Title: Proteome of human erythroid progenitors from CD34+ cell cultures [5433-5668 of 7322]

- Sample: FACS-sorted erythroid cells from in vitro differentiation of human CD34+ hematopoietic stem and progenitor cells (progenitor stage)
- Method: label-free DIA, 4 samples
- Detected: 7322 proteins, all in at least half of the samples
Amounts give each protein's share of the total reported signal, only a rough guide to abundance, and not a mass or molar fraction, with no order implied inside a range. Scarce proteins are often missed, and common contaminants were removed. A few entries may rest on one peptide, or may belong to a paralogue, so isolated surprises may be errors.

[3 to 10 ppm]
Symbol	Accession	Protein name
ABHD12	Q8N2K0	Lysophosphatidylserine lipase ABHD12
ABR	Q12979	Active breakpoint cluster region-related protein
ACTR5	Q9H9F9	Actin-related protein 5
ACTR6	Q9GZN1	Actin-related protein 6
ADAT2	Q7Z6V5	tRNA-specific adenosine deaminase 2
ADGRG1	Q9Y653	Adhesion G-protein coupled receptor G1
AFG1L	Q8WV93	AFG1-like ATPase
ALG10/ALG10B	Q5BKT4	Dol-P-Glc:Glc(2)Man(9)GlcNAc(2)-PP-Dol alpha-1,2-glucosyltransferase
ALG3	Q92685	Dol-P-Man:Man(5)GlcNAc(2)-PP-Dol alpha-1,3-mannosyltransferase
ALG6	Q9Y672	Dolichyl pyrophosphate Man9GlcNAc2 alpha-1,3-glucosyltransferase
ALKBH4	Q9NXW9	Alpha-ketoglutarate-dependent dioxygenase alkB homolog 4
AMFR	Q9UKV5	E3 ubiquitin-protein ligase AMFR
ANAPC2	Q9UJX6	Anaphase-promoting complex subunit 2
ANKRD13A	Q8IZ07	Ankyrin repeat domain-containing protein 13A
AP4B1	Q9Y6B7	AP-4 complex subunit beta-1
AP4M1	O00189	AP-4 complex subunit mu-1
APTX	Q7Z2E3	Aprataxin
ARFIP2	P53365	Arfaptin-2
ARNT	P27540	Aryl hydrocarbon receptor nuclear translocator
ARRDC1	Q8N5I2	Arrestin domain-containing protein 1
ARSA	P15289	Arylsulfatase A
ATG4A	Q8WYN0	Cysteine protease ATG4A
ATG5	Q9H1Y0	Autophagy protein 5
ATP11B	Q9Y2G3	Phospholipid-transporting ATPase IF
ATRN	O75882	Attractin
B3GALNT1	O75752	UDP-GalNAc:beta-1,3-N-acetylgalactosaminyltransferase 1
B3GLCT	Q6Y288	Beta-1,3-glucosyltransferase
B3GNT2	Q9NY97	N-acetyllactosaminide beta-1,3-N-acetylglucosaminyltransferase 2
B4GALT6	Q9UBX8	Beta-1,4-galactosyltransferase 6
BAG3	O95817	BAG family molecular chaperone regulator 3
BCKDK	O14874	Branched-chain alpha-ketoacid dehydrogenase kinase
BCL11A	Q9H165	BCL11 transcription factor A
BOLA3	Q53S33	BolA-like protein 3
C14orf119	Q9NWQ9	Uncharacterized protein C14orf119
C16orf87	Q6PH81	UPF0547 protein C16orf87
CABIN1	Q9Y6J0	Calcineurin-binding protein cabin-1
CAMLG	P49069	Guided entry of tail-anchored proteins factor CAMLG
CARNMT1	Q8N4J0	Carnosine N-methyltransferase
CCDC117	Q8IWD4	Coiled-coil domain-containing protein 117
CCDC61	Q9Y6R9	Centrosomal protein CCDC61
CCDC88A	Q3V6T2	Girdin
CCP110	O43303	Centriolar coiled-coil protein of 110 kDa
CDK5RAP2	Q96SN8	CDK5 regulatory subunit-associated protein 2
CELA2A/CELA2B	P08217	Chymotrypsin-like elastase family member 2A
CENPB	P07199	Major centromere autoantigen B
CENPU	Q71F23	Centromere protein U
CEP135	Q66GS9	Centrosomal protein of 135 kDa
CEP55	Q53EZ4	Centrosomal protein of 55 kDa
CHCHD5	Q9BSY4	Coiled-coil-helix-coiled-coil-helix domain-containing protein 5
CHUK	O15111	Inhibitor of nuclear factor kappa-B kinase subunit alpha
CNOT4	O95628	CCR4-NOT transcription complex subunit 4
CNOT6L	Q96LI5	CCR4-NOT transcription complex subunit 6-like
CSNK1G1	Q9HCP0	Casein kinase I isoform gamma-1
CYSTM1	Q9H1C7	Cysteine-rich and transmembrane domain-containing protein 1
DDHD1	Q8NEL9	Phospholipase DDHD1
DGUOK	Q16854	Deoxyguanosine kinase, mitochondrial
DICER1	Q9UPY3	Endoribonuclease Dicer
DMAC2L	Q99766	ATP synthase subunit s, mitochondrial
DNAJC15	Q9Y5T4	DnaJ homolog subfamily C member 15
DNMBP	Q6XZF7	Dynamin-binding protein
DNMT3A	Q9Y6K1	DNA (cytosine-5)-methyltransferase 3A
DOCK5	Q9H7D0	Dedicator of cytokinesis protein 5
DROSHA	Q9NRR4	Ribonuclease 3
DTL	Q9NZJ0	Denticleless protein homolog
DYRK1A	Q13627	Dual specificity tyrosine-phosphorylation-regulated kinase 1A
EAF1	Q96JC9	ELL-associated factor 1
EDEM3	Q9BZQ6	ER degradation-enhancing alpha-mannosidase-like protein 3
EGLN1	Q9GZT9	Egl nine homolog 1
EPM2AIP1	Q7L775	EPM2A-interacting protein 1
ERCC3	P19447	General transcription and DNA repair factor IIH helicase/translocase subunit XPB
ERCC5	P28715	DNA excision repair protein ERCC-5
ERFE	Q4G0M1	Erythroferrone
ERVK3-1	B3KNS4	Endogenous retrovirus group K3 member 1
ESS2	Q96DF8	Splicing factor ESS-2 homolog
ETNK1	Q9HBU6	Ethanolamine kinase 1
F8A1	P23610	40-kDa huntingtin-associated protein
FAM98C	Q17RN3	Protein FAM98C
FAR2	Q96K12	Fatty acyl-CoA reductase 2
FBXL18	Q96ME1	F-box/LRR-repeat protein 18
FBXL20	Q96IG2	F-box/LRR-repeat protein 20
FBXO30	Q8TB52	F-box only protein 30
FCGR2B	P31994	Low affinity immunoglobulin gamma Fc region receptor II-b
FCHO2	Q0JRZ9	F-BAR domain only protein 2
FIGNL1	Q6PIW4	Fidgetin-like protein 1
FPGT	O14772	Fucose-1-phosphate guanylyltransferase
FYCO1	Q9BQS8	FYVE and coiled-coil domain-containing protein 1
GALNT10	Q86SR1	Polypeptide N-acetylgalactosaminyltransferase 10
GALT	P07902	Galactose-1-phosphate uridylyltransferase
GFM2	Q969S9	Ribosome-releasing factor 2, mitochondrial
GHDC	Q8N2G8	GH3 domain-containing protein
GNPTAB	Q3T906	N-acetylglucosamine-1-phosphotransferase subunits alpha/beta
GOLM1	Q8NBJ4	Golgi membrane protein 1
GPAT4	Q86UL3	Glycerol-3-phosphate acyltransferase 4
GSTM4	Q03013	Glutathione S-transferase Mu 4
GYS1	P13807	Glycogen [starch] synthase, muscle
HDAC3	O15379	Histone deacetylase 3
HNRNPA1L2	Q32P51	Heterogeneous nuclear ribonucleoprotein A1-like 2
HOXB4	P17483	Homeobox protein Hox-B4
ING2	Q9H160	Inhibitor of growth protein 2
INO80E	Q8NBZ0	INO80 complex subunit E
ITCH	Q96J02	E3 ubiquitin-protein ligase Itchy homolog
JUP	P14923	Junction plakoglobin
KANSL1	A0A0G2JNB1	Isoform of Q7Z3B3, KAT8 regulatory NSL complex subunit 1
KCNH2	Q12809	Voltage-gated inwardly rectifying potassium channel KCNH2
KEL	P23276	Kell blood group glycoprotein
KIF20B	Q96Q89	Kinesin-like protein KIF20B
KLC4	Q9NSK0	Kinesin light chain 4
KLHL42	Q9P2K6	Kelch-like protein 42
LARP1B	Q659C4	La-related protein 1B
LIAT1	Q6ZQX7	Protein LIAT1
LIF	P15018	Leukemia inhibitory factor
LIMD2	Q9BT23	LIM domain-containing protein 2
LONP2	Q86WA8	Lon protease homolog 2, peroxisomal
MAD2L1BP	Q15013	MAD2L1-binding protein
MAN1A2	O60476	Mannosyl-oligosaccharide 1,2-alpha-mannosidase IB
MBOAT2	Q6ZWT7	Membrane-bound glycerophospholipid O-acyltransferase 2
MCRIP2	Q9BUT9	MAPK regulated corepressor interacting protein 2
MED12	Q93074	Mediator of RNA polymerase II transcription subunit 12
MED24	O75448	Mediator of RNA polymerase II transcription subunit 24
MED28	Q9H204	Mediator of RNA polymerase II transcription subunit 28
MED7	O43513	Mediator of RNA polymerase II transcription subunit 7
MED8	Q96G25	Mediator of RNA polymerase II transcription subunit 8
MIS18BP1	Q6P0N0	Mis18-binding protein 1
MRGBP	Q9NV56	MRG/MORF4L-binding protein
MT-CYB	P00156	Cytochrome b
MTMR4	Q9NYA4	Phosphatidylinositol-3,5-bisphosphate 3-phosphatase MTMR4
MUC1	P15941	Mucin-1
NAB2	Q15742	NGFI-A-binding protein 2
NCF1B/NCF1	A6NI72	Putative neutrophil cytosol factor 1B
NDUFAF6	Q330K2	NADH dehydrogenase (ubiquinone) complex I, assembly factor 6
NF2	P35240	Merlin
NFATC3	Q12968	Nuclear factor of activated T-cells, cytoplasmic 3
NFYA	P23511	Nuclear transcription factor Y subunit alpha
NKAPD1	Q6ZUT1	Uncharacterized protein NKAPD1
NQO1	P15559	NAD(P)H dehydrogenase [quinone] 1
NUDT15	Q9NV35	Nucleotide triphosphate diphosphatase NUDT15
NUFIP1	Q9UHK0	FMR1-interacting protein NUFIP1
ORAI1	Q96D31	Calcium release-activated calcium channel protein 1
OSBPL1A	Q9BXW6	Oxysterol-binding protein-related protein 1
PAPOLG	Q9BWT3	Poly(A) polymerase gamma
PAPSS2	O95340	Bifunctional 3'-phosphoadenosine 5'-phosphosulfate synthase 2
PARP9	Q8IXQ6	Protein mono-ADP-ribosyltransferase PARP9
PHF14	O94880	PHD finger protein 14
PHKG2	P15735	Phosphorylase b kinase gamma catalytic chain, liver/testis isoform
PIP4K2B	P78356	Phosphatidylinositol 5-phosphate 4-kinase type-2 beta
PLOD2	O00469	Procollagen-lysine,2-oxoglutarate 5-dioxygenase 2
PLXNA1	Q9UIW2	Plexin-A1
POFUT2	Q9Y2G5	GDP-fucose protein O-fucosyltransferase 2
PPP1R18	Q6NYC8	Phostensin
PPP1R3D	O95685	Protein phosphatase 1 regulatory subunit 3D
PPP6R2	O75170	Serine/threonine-protein phosphatase 6 regulatory subunit 2
PRG3	Q9Y2Y8	Proteoglycan 3
PRMT6	Q96LA8	Protein arginine N-methyltransferase 6
PRR14L	Q5THK1	Protein PRR14L
PRTN3	P24158	Myeloblastin
PTPN2	P17706	Tyrosine-protein phosphatase non-receptor type 2
PXK	Q7Z7A4	PX domain-containing protein kinase-like protein
PYROXD1	Q8WU10	Pyridine nucleotide-disulfide oxidoreductase domain-containing protein 1
QPRT	Q15274	Nicotinate-nucleotide pyrophosphorylase [carboxylating]
R3HDM1	Q15032	R3H domain-containing protein 1
RAB38	P57729	Ras-related protein Rab-38
RAB3IL1	Q8TBN0	Guanine nucleotide exchange factor for Rab-3A
RAD1	O60671	Cell cycle checkpoint protein RAD1
RAI1	Q7Z5J4	Retinoic acid-induced protein 1
REL	Q04864	Proto-oncogene c-Rel
RINT1	Q6NUQ1	RAD50-interacting protein 1
RMI1	Q9H9A7	RecQ-mediated genome instability protein 1
RNF5	Q99942	E3 ubiquitin-protein ligase RNF5
RNF7	Q9UBF6	RING-box protein 2
RP9	Q8TA86	Retinitis pigmentosa 9 protein
RRAS	P10301	Ras-related protein R-Ras
RTN2	O75298	Reticulon-2
SAC3D1	A6NKF1	SAC3 domain-containing protein 1
SASS6	Q6UVJ0	Spindle assembly abnormal protein 6 homolog
SDHAF3	Q9NRP4	Succinate dehydrogenase assembly factor 3, mitochondrial
SEC11C	Q9BY50	Signal peptidase complex catalytic subunit SEC11C
SEC14L1	Q92503	SEC14-like protein 1
SELENOS	Q9BQE4	Selenoprotein S
SENP1	Q9P0U3	Sentrin-specific protease 1
SENP8	Q96LD8	Sentrin-specific protease 8
SEPHS2	Q99611	Selenide, water dikinase 2
SETMAR	Q53H47	Histone-lysine N-methyltransferase SETMAR
SIKE1	Q9BRV8	Suppressor of IKBKE 1
SIRT1	Q96EB6	NAD-dependent protein deacetylase sirtuin-1
SLC27A4	Q6P1M0	Long-chain fatty acid transport protein 4
SLC30A6	Q6NXT4	Zinc transporter 6
SLC67A1	Q96BI1	Solute carrier family 67 member A1
SLC6A8	P48029	Sodium- and chloride-dependent creatine transporter 1
SMIM15	Q7Z3B0	Small integral membrane protein 15
SNRNP48	Q6IEG0	U11/U12 small nuclear ribonucleoprotein 48 kDa protein
SPPL2B	Q8TCT7	Signal peptide peptidase-like 2B
SSBP2	P81877	Single-stranded DNA-binding protein 2
SSH2	Q76I76	Protein phosphatase Slingshot homolog 2
SSH3	Q8TE77	Protein phosphatase Slingshot homolog 3
STX16	O14662	Syntaxin-16
TAF1	P21675	Transcription initiation factor TFIID subunit 1
TANGO6	Q9C0B7	Transport and Golgi organization protein 6 homolog
TBC1D23	Q9NUY8	TBC1 domain family member 23
TBL1X	O60907	F-box-like/WD repeat-containing protein TBL1X
TEFM	Q96QE5	Transcription elongation factor, mitochondrial
TENT2	Q6PIY7	Poly(A) RNA polymerase GLD2
THADA	Q6YHU6	tRNA (32-2'-O)-methyltransferase regulator THADA
TMEM201	Q5SNT2	Transmembrane protein 201
TMEM259	Q4ZIN3	Membralin
TMOD1	P28289	Tropomodulin-1
TOM1L2	Q6ZVM7	TOM1-like protein 2
TOR2A	Q5JU69	Torsin-2A
TRAPPC13	A5PLN9	Trafficking protein particle complex subunit 13
TRAPPC9	Q96Q05	Trafficking protein particle complex subunit 9
TRIM16	O95361	Tripartite motif-containing protein 16
TRIM32	Q13049	E3 ubiquitin-protein ligase TRIM32
TSPYL1	Q9H0U9	Testis-specific Y-encoded-like protein 1
TTI1	O43156	TELO2-interacting protein 1 homolog
TUT1	Q9H6E5	Speckle targeted PIP5K1A-regulated poly(A) polymerase
TWF1	Q12792	Twinfilin-1
TXNL4B	Q9NX01	Thioredoxin-like protein 4B
TYK2	P29597	Non-receptor tyrosine-protein kinase TYK2
TYW1	Q9NV66	S-adenosyl-L-methionine-dependent tRNA 4-demethylwyosine synthase TYW1
UBE2H	P62256	Ubiquitin-conjugating enzyme E2 H
UBE2J2	Q8N2K1	Ubiquitin-conjugating enzyme E2 J2
UBXN10	Q96LJ8	UBX domain-containing protein 10
USP3	Q9Y6I4	Ubiquitin carboxyl-terminal hydrolase 3
UTP25	Q68CQ4	U3 small nucleolar RNA-associated protein 25 homolog
VAMP4	O75379	Vesicle-associated membrane protein 4
WRAP53	Q9BUR4	Telomerase Cajal body protein 1
ZBTB2	Q8N680	Zinc finger and BTB domain-containing protein 2
ZDHHC12	Q96GR4	Palmitoyltransferase ZDHHC12
ZFAND5	O76080	AN1-type zinc finger protein 5
ZFTRAF1	P0DTL6	Zinc finger TRAF-type-containing protein 1
ZFY	P08048	Zinc finger Y-chromosomal protein
ZFYVE21	Q9BQ24	Zinc finger FYVE domain-containing protein 21
ZGPAT	Q8N5A5	Zinc finger CCCH-type with G patch domain-containing protein
ZKSCAN8	Q15776	Zinc finger protein with KRAB and SCAN domains 8
ZNF672	Q499Z4	Zinc finger protein 672
ZNF830	Q96NB3	Zinc finger protein 830
ZRANB3	Q5FWF4	DNA annealing helicase and endonuclease ZRANB3